## UGX2 Protein UGX2, Saccharomyces cerevisiae

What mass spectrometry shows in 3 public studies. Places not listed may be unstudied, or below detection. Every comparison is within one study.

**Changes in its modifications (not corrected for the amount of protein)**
  S186 phosphorylation (P32772): rapamycin for 1 h vs untreated, in npr1 deletion cells [Saccharomyces cerevisiae cells grown in synthetic dextrose complete medium]: 1.9x lower (n=3)
  S186 phosphorylation (P32772): nitrogen starvation vs exponential growth, wild type [Saccharomyces cerevisiae wild-type cells grown in synthetic dextrose complete medium]: 4.8x lower (n=6)
  S210 phosphorylation (P32772): PKA inhibitor vs untreated, under heat shock [Saccharomyces cerevisiae cells grown in SD medium]: 5.7x higher (n=3)
  S210 phosphorylation (P32772): 8 days of starvation vs exponential growth, both untreated [Saccharomyces cerevisiae cells grown in SD medium]: quantified only in day 8 untreated (n=3)
  S210 phosphorylation (P32772): heat shock vs exponential growth, both untreated [Saccharomyces cerevisiae cells grown in SD medium]: quantified only in heat shock untreated (n=3)